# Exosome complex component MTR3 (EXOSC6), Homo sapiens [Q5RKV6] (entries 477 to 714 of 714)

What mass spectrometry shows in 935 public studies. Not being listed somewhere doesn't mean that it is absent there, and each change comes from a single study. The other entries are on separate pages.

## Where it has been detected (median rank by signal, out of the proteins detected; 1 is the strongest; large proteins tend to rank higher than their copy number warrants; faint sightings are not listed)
* liver: no. 3100 of 5600 (5 studies, 1300 to 3700)
* MM6 cells: no. 3100 of 5900 (1 study)
* iPSC-derived myoblasts: no. 3100 of 5700 (1 study)
* pancreas: no. 3200 of 6300 (2 studies, 2800 to 3600)
* liver spheroids: no. 3200 of 5900 (1 study)
* HPNE cells: no. 2900 of 4900 (1 study)
* bronchoalveolar lavage fluid: no. 2800 of 4600 (1 study)
* skin: no. 2900 of 5000 (4 studies, 2000 to 3600)
* MAST109 cells: no. 3900 of 8700 (1 study)
* NCI-H929 cells: no. 3800 of 8500 (1 study)
* breast: no. 3400 of 6600 (2 studies, 2800 to 4000)
* synovial membrane: no. 3500 of 7000 (1 study)
* primary hepatocytes: no. 3100 of 5400 (2 studies, 2900 to 3300)
* 1BR3-hTERT cells: no. 3600 of 7400 (1 study)
* SK-MEL-239 cells: no. 2900 of 4700 (1 study)
* BT-549 cells: no. 3500 of 7000 (3 studies, 2200 to 4000)
* esophagus: no. 3300 of 5900 (2 studies, 2800 to 3700)
* iPSC-derived astrocytes: no. 3500 of 6800 (4 studies, 2600 to 4700)
* PEO1 cells: no. 3400 of 6300 (1 study)
* blood neutrophils: no. 2800 of 4500 (2 studies, 2600 to 3100)
* LM2 cells: no. 3700 of 7400 (1 study)
* dental pulp stem cells: no. 2800 of 4400 (1 study)
* endothelial cells: no. 2800 of 4300 (1 study)
* dermal lymphatic endothelial cells: no. 2900 of 4600 (1 study)
* CD4+CCR6- T cells: no. 3000 of 5000 (1 study)
* astrocytes (Homo sapiens with Severe acute respiratory syndrome coronavirus 2): no. 3200 of 5600 (1 study)
* HFF-1 cells: no. 3200 of 5400 (3 studies, 2400 to 3700)
* NCI-H1568 cells: no. 3700 of 7200 (1 study)
* lung: no. 4100 of 8800 (3 studies, 1900 to 4300)
* Ewing sarcoma xenograft tumors (Homo sapiens with Mus musculus): no. 3200 of 5600 (1 study)
* MRC-5 cells (Homo sapiens with Simian adenovirus Y25 with Severe acute respiratory syndrome coronavirus 2): no. 3300 of 5900 (1 study)
* endometrium: no. 2700 of 4000 (1 study)
* pancreatic neuroendocrine neoplasm: no. 3600 of 7000 (1 study)
* liver metastasis: no. 3700 of 7000 (1 study)
* HPAC cells: no. 3400 of 6100 (1 study)
* HFF-1 cells (Homo sapiens with Human betaherpesvirus 5): no. 3100 of 5100 (1 study)
* Capan-2 cells: no. 3100 of 4900 (1 study)
* VCaP cells: no. 3500 of 6300 (2 studies, 3100 to 3900)
* stem cell-derived cerebral organoids: no. 3300 of 5600 (1 study)
* MRC-5 cells: no. 3400 of 5900 (1 study)
* articular chondrocytes: no. 3800 of 7200 (1 study)
* cortical organoids: no. 3300 of 5500 (2 studies, 3200 to 3400)
* colon: no. 3000 of 4400 (3 studies, 2900 to 3700)
* fibroblasts (Homo sapiens with human cytomegalovirus): no. 3600 of 6600 (1 study)
* KCNR cells: no. 4200 of 8700 (1 study)
* SK-N-SH cells (Homo sapiens with Severe acute respiratory syndrome coronavirus 2): no. 3100 of 4600 (1 study)
* T-ALL cells: no. 3900 of 7500 (1 study)
* vertebra bone marrow: no. 3300 of 5400 (1 study)
* foreskin fibroblasts: no. 3900 of 7200 (1 study)
* pelvis bone marrow: no. 3400 of 5500 (1 study)
* intestinal epithelial cell monolayers: no. 3400 of 5500 (1 study)
* H4 cells: no. 3300 of 5100 (1 study)
* MCF7 and T47D cells: no. 3900 of 7400 (1 study)
* coronary artery endothelial cells: no. 3200 of 4800 (1 study)
* adrenal gland: no. 3800 of 6900 (2 studies, 3700 to 3900)
* cancer-associated fibroblasts: no. 3700 of 6700 (2 studies, 3700 to 3800)
* head and neck squamous cell carcinoma tumor: no. 4400 of 9200 (1 study)
* AsPC-1 cells: no. 3800 of 6700 (1 study)
* transplanted colon organoids: no. 3800 of 6700 (1 study)
* COR-L24 cells: no. 4300 of 8500 (1 study)
* kidney tubular epithelial cells: no. 4500 of 9200 (1 study)
* A549 cells (Homo sapiens with Simian adenovirus Y25 with Severe acute respiratory syndrome coronavirus 2): no. 3700 of 6400 (1 study)
* KURAMOCHI cells: no. 3300 of 5100 (1 study)
* retinal pigment epithelium: no. 3900 of 7100 (1 study)
* bronchial epithelial cells (Homo sapiens with Severe acute respiratory syndrome coronavirus 2): no. 3400 of 5400 (1 study)
* synovial fibroblasts: no. 3600 of 6000 (1 study)
* LM3 cells: no. 3400 of 5300 (1 study)
* THP-1 macrophages (Homo sapiens with Vaccinia virus): no. 4000 of 7200 (1 study)
* intestinal organoid monolayers (Homo sapiens with microbial community): no. 3800 of 6300 (1 study)
* colorectal cancer organoids: no. 3800 of 6200 (1 study)
* bronchial epithelial cells: no. 3600 of 5500 (1 study)
* bone marrow mesenchymal stromal cells: no. 3700 of 5800 (1 study)
* bronchial epithelial cells (Homo sapiens with Severe acute respiratory syndrome-related coronavirus): no. 3600 of 5400 (1 study)
* NALM-6 cells: no. 4500 of 8100 (1 study)
* LNCaP AI cells: no. 4100 of 6700 (1 study)
* fibroblasts (Homo sapiens with Human betaherpesvirus 5): no. 4100 of 6900 (1 study)
* iPSC-derived retinal pigment epithelium: no. 4300 of 7600 (1 study)
* patient-derived tumoroids: no. 4100 of 6600 (1 study)
* cultured adipocytes: no. 3900 of 6000 (1 study)
* fibroblasts (Homo sapiens with Murine respirovirus): no. 4300 of 7300 (1 study)
* HFFF-TERT fibroblasts (Homo sapiens with Human betaherpesvirus 5): no. 4500 of 7800 (1 study)
* exocrine pancreas parenchyma: no. 3900 of 5900 (1 study)
* iPSC-derived neuronal cells: no. 4500 of 7600 (1 study)
* K029A cells: no. 4200 of 6600 (1 study)
* HFFF-TERT fibroblasts (Homo sapiens with human cytomegalovirus): no. 4500 of 7300 (1 study)
* urothelial cells: no. 4600 of 7500 (1 study)
* lung tumor: no. 4400 of 6800 (2 studies, 3900 to 4900)
* kidney cortex: no. 4200 of 6200 (1 study)
* MEL202 R625G-DEG cells: no. 4800 of 7900 (1 study)
* urothelial cells (Homo sapiens with BK polyomavirus): no. 4700 of 7500 (1 study)
* renal proximal tubular epithelial cells (Homo sapiens with BK polyomavirus): no. 4800 of 7500 (1 study)
* thoracic aorta: no. 4600 of 6800 (1 study)
* iPSC-derived astrocytes (Homo sapiens with JC polyomavirus): no. 4900 of 7600 (1 study)
* renal proximal tubular epithelial cells: no. 4900 of 7500 (1 study)
* colon goblet cells: no. 4700 of 6800 (1 study)
* placenta barrier model: no. 4900 of 7000 (1 study)
* D283 Med cells: no. 5900 of 9600 (1 study)

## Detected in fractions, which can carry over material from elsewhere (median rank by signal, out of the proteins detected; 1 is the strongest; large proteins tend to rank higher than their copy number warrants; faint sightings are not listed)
* MDA-MB-231 cells, nucleus: no. 500 of 4600 (1 study)
* U2OS cells, chromatin: no. 490 of 3600 (2 studies, 470 to 520)
* HCT116 cells, nucleoli: no. 270 of 970 (1 study)
* MDA-MB-231 cells, membranes: no. 590 of 4300 (1 study)
* pancreatic cancer cell lines, nucleus: no. 490 of 2800 (1 study)
* Huh7 cells, polysomes: no. 300 of 990 (1 study)
* U2OS cells, nucleus: no. 550 of 3100 (1 study)
* HEK293 cells, nucleoplasm: no. 610 of 3700 (2 studies, 410 to 810)
* foreskin fibroblasts, nucleus: no. 670 of 4500 (1 study)
* HEK293F cells, nucleus: no. 770 of 5100 (1 study)
* HEK293 cells, Sarkosyl-soluble fraction: no. 660 of 3300 (1 study)
* HAP1 cells, nucleus: no. 560 of 2400 (1 study)
* BEAS-2B cells, nucleus: no. 730 of 3600 (1 study)
* iPSC-derived cardiac fibroblast matrix, decellularized extracellular matrix: no. 1100 of 5700 (1 study)
* U2OS cells, microtubule-enriched residue: no. 780 of 2800 (1 study)
* KBM-7 cells, chromatin: no. 890 of 3200 (1 study)
* MDA-MB-231 cells, cytosol: no. 1000 of 4200 (1 study)
* SU-DHL-5 cells, chromatin: no. 940 of 3400 (1 study)
* IMR-90 cells, soluble fraction: no. 1900 of 7100 (1 study)

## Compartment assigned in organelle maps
* nucleus: U2OS cells, NCI-H1568 cells, NCI-H1975 cells, NCI-H2009 cells, NCI-H727 cells, HEK293 cells, THP-1 cells, iNeurons, CFBE41o- cells
* high-density nucleosol, including ribosome: HCC827 cells, MCF7 cells, NCI-H322 cells, U251 cells

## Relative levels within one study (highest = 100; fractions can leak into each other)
* embryoid bodies 100, induced pluripotent stem cells 77, foreskin fibroblasts 48
* RKO cells 100, induced pluripotent stem cells 69, HT-29 cells 49
* OCI-AML2 cells 100, OCI-AML5 cells 99, KG-1 cells 96, KG-1a cells 93, down to MM6 cells 39
* A375 cells 100, RPMI-7951 cells 82, G-361 cells 55, SH-4 cells 52, down to SK-MEL-3 cells 41
* KYSE-270 cells 100, SU.86.86 cells 52, TT cells 20, COR-L24 cells 15
* HuH-1 cells 100, HLE cells 98, Huh7 cells 90, PH5CH hepatocytes 89, down to PLC/PRF/5 cells 39
* SK-MEL-147 cells 100, K562 cells 96, BLM cells 70, NCI-H1975 cells 54, down to LPS141 cells 32
* SW1990 cells 100, MIA PaCa-2 cells 82, Panc 10.05 cells 81, PANC-1 cells 73, down to AsPC-1 cells 46
* PH5CH-LTm cells 100, PH5CM-LTb1 cells 95, HuH-1 cells 84, HLE cells 82, down to PLC/PRF/5 cells 32
* ES-2 cells 100, IGROV1 cells 96, A2780 cells 84, JHOC-5 cells 74, down to NIH:OVCAR-3 cells 32
* fractions of MDA-MB-231 cells: small extracellular vesicles 100, blebbisomes 68, large extracellular vesicles 64, motile vesicles 30

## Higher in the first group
* HIV-1 and SARS-CoV-2 co-infection vs mock — primary human brain astrocytes cultured from healthy cortical tissue — 1.4x (n=3)
* iPSC 201B7 vs parental dermal fibroblasts — human induced pluripotent stem cells 201B7 vs human dermal fibroblasts HDF1388 in culture — 2x (n=3)
* HSV-1 (MOI 0.1, 5 days) vs mock infection — human iPSC-derived (KOLF2.1J) neurons differentiated for 21 days — 1.8x (n=3)
* HSV-1 (MOI 5, 5 days) vs mock infection — human iPSC-derived (KOLF2.1J) neurons differentiated for 21 days — 1.8x (n=3)
* day 7 of differentiation vs day 0 iPSCs — human Ff-I01 iPSCs differentiated into hepatocyte-like cells in 2D culture — 1.7x (n=3)
* day 9 of differentiation vs day 0 iPSCs — human Ff-I01 iPSCs differentiated into hepatocyte-like cells in 2D culture — 1.4x (n=3)
* chronic BRAF-inhibitor resistant vs parental, both DMSO-treated — human K029A melanoma cells — 2.4x (n=3)
* formalin-fixed paraffin-embedded vs fresh frozen preservation — WHO grade I meningioma tumour tissue from patients — 2.7x (n=8)
* 100 nM crenolanib vs DMSO control — extracellular vesicles secreted by human MOLM-14 acute myeloid leukemia cells — 1.3x (n=3)
* 10 nM crenolanib plus 50 nM HPI-1 vs DMSO control — extracellular vesicles secreted by human MOLM-14 acute myeloid leukemia cells — 1.3x (n=3)
* pancreatoblastoma vs acinar cell carcinoma — formalin-fixed paraffin-embedded pancreas tissue from people — 2.5x (n=10)
* 48 h after enzymatic dissociation vs undissociated monolayer — human induced pluripotent stem cell-derived retinal pigment epithelium monolayers — 1.4x (n=3)

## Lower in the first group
* 6 Gy irradiation (48 h) vs untreated, in PBRM1 knockout cells — human 1BR3-hTERT immortalized fibroblasts — 1.3x (n=2)
* A922500 (DGAT1 inhibitor, 72 h) vs untreated — human A375 melanoma cells — 1.5x (n=3)
* RTCB knockout vs non-targeting control, both pre-treated with interferon alpha — human A549 lung adenocarcinoma cells pre-treated with interferon alpha — quantified only in NTC control (n=4)
* cortical organoids (IDMA medium) vs undifferentiated iPSCs — 10-week cortical organoids differentiated from human induced pluripotent stem cells vs human induced pluripotent stem cells (UCLiOO017-A-1 line) — 2.6x (n=3)
* cortical organoids (BrainPhys medium) vs undifferentiated iPSCs — 10-week cortical organoids differentiated from human induced pluripotent stem cells vs human induced pluripotent stem cells (UCLiOO017-A-1 line) — 3.3x (n=3)
* 30 days of differentiation vs undifferentiated stem cells — human neocortex-derived neuroepithelial stem cell cultures — 2.6x (n=3)
* 60 days of differentiation vs undifferentiated stem cells — human neocortex-derived neuroepithelial stem cell cultures — 2.5x (n=3)
* 90 days of differentiation vs undifferentiated stem cells — human neocortex-derived neuroepithelial stem cell cultures — 3.1x (n=3)
* 120 days of differentiation vs undifferentiated stem cells — human neocortex-derived neuroepithelial stem cell cultures — 2.5x (n=2)
* gefitinib-resistant HCC827/GR vs parental HCC827 — human HCC827 lung adenocarcinoma cells — 2x (n=3)
* TGFB1 (10 ng/mL, 48 h) vs untreated — human HCCLM3 hepatocellular carcinoma cells — 1.5x (n=3)
* MLN4924 vs DMSO in complete medium — human HEK293T cells — 1.7x (n=4)
* miR-940 overexpression vs control pre-miR transfection — human HT-1080 fibrosarcoma cells — 2.5x (n=4)
* ionizing radiation-induced senescence vs proliferating cells — human hTERT RPE-1 retinal pigment epithelial cells — 2.6x (n=4)
* day 7 vs day 0 of differentiation — human imBMEP-A immortalized bone marrow erythroid progenitor cells — 3.7x (n=8)
* replicative senescent vs proliferative — NP-40-soluble fraction of human IMR90 lung fibroblasts — 1.7x (n=4)
* replicative senescent vs proliferative — total lysate of human IMR90 lung fibroblasts — 1.5x (n=4)
* serum starvation (0.01% FBS, 1 day) vs complete medium — proliferative early-passage human IMR90 lung fibroblasts — 1.8x (n=3)
* Ngn2-induced neurons (18 days) vs hiPSCs — human hiPSC-derived Ngn2-induced neurons vs human hiPSCs — 3.1x (n=2)
* day 1 vs day 0 of neuronal differentiation — H9 human embryonic stem cells differentiating into induced neurons by NGN2 induction — 1.3x (n=2)
* day 8 vs day 0 of neuronal differentiation — H9 human embryonic stem cells differentiating into induced neurons by NGN2 induction — 1.5x (n=2)
* day 10 vs day 0 of neuronal differentiation — H9 human embryonic stem cells differentiating into induced neurons by NGN2 induction — 1.5x (n=2)
* day 12 vs day 0 of neuronal differentiation — H9 human embryonic stem cells differentiating into induced neurons by NGN2 induction — 1.5x (n=2)
* day 7 of neuronal induction vs undifferentiated iPSCs — human iPSC-derived cells carrying doxycycline-inducible NGN2, cultured feeder-free — 2.2x (n=3)
* day 14 of neuronal induction vs undifferentiated iPSCs — human iPSC-derived cells carrying doxycycline-inducible NGN2, cultured feeder-free — 2.8x (n=3)
* day 60 vs day 5 of maturation, wild type — human iPSC-derived cardiomyocytes — 3.6x (n=3)
* day 60 vs day 5 of maturation, cTnC D65A mutant — human iPSC-derived cardiomyocytes — 4.5x (n=3)
* iPSC-derived endothelial cells (day 21) vs undifferentiated iPSCs — human iPSC-derived endothelial cells vs human induced pluripotent stem cells — 2.2x (n=3)
* day 17 of differentiation vs day 0 — human induced pluripotent stem cells differentiated into keratinocytes in culture — 1.9x (n=5)
* day 7 of neuronal differentiation vs undifferentiated iPSCs — human KOLF2.1J iPSCs differentiated into neurons in culture — 1.7x (n=5)
* day 10 of neuronal differentiation vs undifferentiated iPSCs — human KOLF2.1J iPSCs differentiated into neurons in culture — 1.6x (n=5)
* day 14 of neuronal differentiation vs undifferentiated iPSCs — human KOLF2.1J iPSCs differentiated into neurons in culture — 1.9x (n=5)
* day 21 of neuronal differentiation vs undifferentiated iPSCs — human KOLF2.1J iPSCs differentiated into neurons in culture — 2.3x (n=5)
* day 28 of neuronal differentiation vs undifferentiated iPSCs — human KOLF2.1J iPSCs differentiated into neurons in culture — 3x (n=5)
* day 21 of differentiation vs day 0 iPSCs — human Ff-I01 iPSCs differentiated into hepatocyte-like cells in 2D culture — 1.8x (n=3)
* basal-out suspension culture vs Matrigel culture, both in differentiation medium for 6 days — human jejunal enteroids derived from adult stem cells — 2x (n=4)
* apical-out suspension culture vs Matrigel culture, both in differentiation medium for 6 days — human jejunal enteroids derived from adult stem cells — 2.9x (n=4)
* MYLIP knockdown vs non-targeting control — lysosomes isolated by Lyso-IP from human K562 CRISPRi cells (total lysosomal extract) — 1.3x (n=3)
* ATP6V1E1 knockdown vs non-targeting control — lysosomes isolated by Lyso-IP from human K562 CRISPRi cells (total lysosomal extract) — 2.1x (n=3)
* apalutamide-resistant vs parental — human LNCaP prostate cancer cells grown as 3D organoids in matrix — 2.1x (n=4)
* 10 nM R1881 vs ethanol vehicle — human LNCaP cells grown in charcoal-stripped serum medium — 2.3x (n=3)
* day 15 of differentiation vs day 0, wild type — human LUHMES cells differentiated towards neurons in culture — 2.5x (n=3)
* palbociclib (7 days) vs DMSO, in serum-containing medium — human MDA-MB-231 breast cancer cells — 2.6x (n=2)
* palbociclib (7 days) vs DMSO, serum-free medium for the last 24 h — human MDA-MB-231 breast cancer cells — 2.3x (n=3)
* sotorasib plus JWJ-01-306 vs sotorasib alone (5 days) — human pancreatic ductal adenocarcinoma cells — 1.5x (n=3)
* day 59 duct-like organoids vs day 13 pancreatic progenitors — pancreatic cells differentiated in vitro from human embryonic stem cell line HUES8 — 1.5x (n=3)
* PC3 prostate cancer cells vs benign RWPE-1 cells, both in MEM — human PC3 prostate cancer cells vs human RWPE-1 benign prostate epithelial cells — 2.9x (n=3)
* day 3 vs day 0 of neuronal induction, 2D culture — human ReNcell neural stem cells differentiated into neurons — 1.7x (n=2)
* day 8 vs day 0 of neuronal induction, 2D culture — human ReNcell neural stem cells differentiated into neurons — 3x (n=2)
* day 18 vs day 0 of neuronal induction, 2D culture — human ReNcell neural stem cells differentiated into neurons — 2.4x (n=2)
* day 3 vs day 0 of neuronal induction, 3D culture — human ReNcell neural stem cells differentiated into neurons — 1.7x (n=2); this study has 2 more such comparisons
* palbociclib 6 days vs 2 days — human RPE1 cells arrested in G1 with palbociclib — 1.7x (n=3)
* palbociclib alone (enlarged) vs palbociclib plus Torin1 for 6 days — human RPE1 cells arrested in G1 with palbociclib — 1.5x (n=3)
* Nutlin-3a (24 h) vs DMSO, in parental cells — human U2OS osteosarcoma cells — 1.5x (n=10)
* aging vs control — human WI-38 fibroblast cells — 2.4x

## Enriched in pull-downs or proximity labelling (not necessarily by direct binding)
* GST-Spike tail (1237-1273) pull-down vs GST alone — glutathione-Sepharose pull-downs from human 293T cell lysate — quantified only in Full tail (n=3)
* BirA*-ARGLU1 pull-down vs BirA* alone, both vehicle-treated — BioID streptavidin pull-downs of BirA*-ARGLU1 from human Flp-In T-REx 293 cells vs streptavidin pull-downs of BirA* control from human Flp-In T-REx 293 cells — 18x (n=2)
* ADAR1 p110 wild-type bait vs GFP control bait, no interferon — tagged-bait pull-downs from human Flp-In T-REx 293 cells — 44x (n=3)
* ADAR1 p150 wild-type bait vs GFP control bait, no interferon — tagged-bait pull-downs from human Flp-In T-REx 293 cells — 18x (n=2)
* ADAR1 p110 wild-type bait vs GFP control bait, interferon treated — tagged-bait pull-downs from human Flp-In T-REx 293 cells — 90x (n=3)
* ADAR1 p150 wild-type bait vs GFP control bait, interferon treated — tagged-bait pull-downs from human Flp-In T-REx 293 cells — 32x (n=3)
* anti-FLAG (FLAG-TCF7L1) pull-down vs IgG control — chromatin immunoprecipitates from doxycycline-induced human H9-TCF7L1 embryonic stem cells — quantified only in FLAG-TCF7L1 (n=3)
* ZCCHC4-GFP pull-down vs GFP alone — anti-GFP pull-downs from human HEK293 cells expressing ZCCHC4-GFP vs anti-GFP pull-downs from human HEK293 cells expressing GFP — 3.8x (n=6)
* One-STrEP-LGP2 pull-down vs One-STrEP-Cherry pull-down — Strep-tag pull-downs from human HEK293 cells — quantified only in LGP2 bait (n=3)
* wild-type FUBI-eS30-StHA pull-down vs HASt-GFP pull-down — StrepTactin pull-downs from human HEK293 Flp-In T-REx cells — quantified only in FUBI-eS30 WT (n=3)
* G73,74A FUBI-eS30-StHA pull-down vs HASt-GFP pull-down — StrepTactin pull-downs from human HEK293 Flp-In T-REx cells — quantified only in G73,74A mutant (n=3)
* G74V FUBI-eS30-StHA pull-down vs HASt-GFP pull-down — StrepTactin pull-downs from human HEK293 Flp-In T-REx cells — quantified only in G74V mutant (n=3)
* SH-SZT2 pull-down (starved) vs SH-GFP pull-down — anti-Strep pull-downs from human HEK293 Flp-In T-REx cells inducibly expressing SH-tagged bait — 11x (n=6)
* full-length RNPS1-TurboID vs NLS-TurboID control — streptavidin pull-downs of biotinylated proteins from human HEK293 Flp-In T-REx cells expressing FLAG-TurboID constructs — quantified only in RNPS1 full-length (n=4)
* YAP1 antibody IP in parental cells vs YAP1 antibody IP in YAP1 knockout cells — endogenous immunopurifications from human HEK293A cells — 4x (n=3)
* GlcNAz labeling vs no GlcNAz — GlcNAz click-chemistry pull-downs from human HEK293T cells — 9.2x (n=3)
* BmTyr with Cu labeling vs untransfected — human HEK293T cells, nucleus proximity-labeling samples — quantified only in BmTyr Cu (n=3)
* StrepII-GIGYF2 pull-down from spliceostatin A-treated cells vs mock transfection beads — StrepII pull-downs from human HEK293T cells — 4.1x (n=3)
* nucleosome pull-down vs empty beads — streptavidin-bead pull-downs from human HEK293T cell lysate — 13x (n=3)
* chromatosome (unmodified H1.2) pull-down vs empty beads — streptavidin-bead pull-downs from human HEK293T cell lysate — 8.6x (n=3)
* CEP70 CC1-2 fragment pull-down vs RAF1 control pull-down — anti-FLAG pull-downs from human HEK293T cells transfected with N-terminal Strep-Flag-tagged constructs — 6.6x (n=6)
* FLAG-SpCas9 wild type pull-down vs FLAG empty vector — anti-FLAG pull-downs from human HEK293T cells — 3.5x (n=3)
* FLAG-SpCas9 EAAE mutant pull-down vs FLAG empty vector — anti-FLAG pull-downs from human HEK293T cells — 2.1x (n=2)
* TurboID-TAp53β pull-down vs TurboID alone — streptavidin pull-downs from human U2OS Flp-In T-REx cells expressing TurboID fusions, induced with tetracycline for 24 h — 3.7x (n=3)
* TurboID-TAp53γ pull-down vs TurboID alone — streptavidin pull-downs from human U2OS Flp-In T-REx cells expressing TurboID fusions, induced with tetracycline for 24 h — 2x (n=3)
* TurboID-Δ133p53α pull-down vs TurboID alone — streptavidin pull-downs from human U2OS Flp-In T-REx cells expressing TurboID fusions, induced with tetracycline for 24 h — 3x (n=3)
* TurboID-Δ133p53β pull-down vs TurboID alone — streptavidin pull-downs from human U2OS Flp-In T-REx cells expressing TurboID fusions, induced with tetracycline for 24 h — 2.9x (n=3)
* TurboID-Δ40p53α pull-down vs TurboID alone — streptavidin pull-downs from human U2OS Flp-In T-REx cells expressing TurboID fusions, induced with tetracycline for 24 h — 5.4x (n=3)

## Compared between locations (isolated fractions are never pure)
* nucleus vs cytoplasm in mock-infected cells — Homo sapiens cultured cells — 12x higher (n=4)
* fibroblasts vs iPSCs — Homo sapiens — 1.5x lower (n=3)
* foreskin fibroblasts vs H9 embryonic stem cells — Homo sapiens — 1.4x lower (n=3)
* nuclear vs cytoplasmic fraction, mock-infected — Homo sapiens foreskin fibroblasts — 23x higher (n=3)
* nuclear fraction vs cytoplasmic fraction — Homo sapiens HEK293F cells — 4.3x higher (n=4)
* HT-29 cells vs iPSCs — Homo sapiens — 1.4x lower (n=3)
* HUVECs vs iPSCs — Homo sapiens — 2.3x lower (n=3)
* neurites vs somata, wild-type ZNF804A — Homo sapiens iPSC-derived cortical neurons — 1.9x lower (n=5)
* CD44-negative GLAST-negative oligodendrocyte-like cells vs CD44-positive GLAST-positive astrocyte-like cells — sorted cells of the IDH1-mutant astrocytoma-derived line LGG275 after growth factor withdrawal — 1.7x higher (n=3)
* MoVes vs small EVs — extracellular vesicles from human MDA-MB-231 breast cancer cells — 3.1x lower (n=3)
* hSYN1::dTomato+ neurons vs SOX2::EGFP+ progenitors at day 40 — Homo sapiens — 1.7x lower (n=3)
* hSYN1::dTomato+ neurons vs SOX2::EGFP+ progenitors at day 60 — Homo sapiens — 1.3x lower (n=3)
* PC3 vs 22RV1 cells, both vehicle controls in full medium — Homo sapiens — 2.2x lower (n=2)
* RKO cells vs iPSCs — Homo sapiens — 1.5x higher (n=3)